**A0A6B0V6K2 (Putative tropomyosin) in Ixodes ricinus**

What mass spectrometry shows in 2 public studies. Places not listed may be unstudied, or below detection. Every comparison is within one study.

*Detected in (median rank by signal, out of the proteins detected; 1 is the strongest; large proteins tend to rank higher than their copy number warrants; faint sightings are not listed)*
* midgut: no. 200 of 930 (2 studies, 19 to 380)

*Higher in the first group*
* 5 days of feeding vs unfed — midgut of adult female Ixodes ricinus ticks — 2.2x (n=3)
* 4 days after detachment vs unfed — midgut of adult female Ixodes ricinus ticks — 2.6x (n=3)
* 6 days after detachment vs unfed — midgut of adult female Ixodes ricinus ticks — 2.7x (n=3)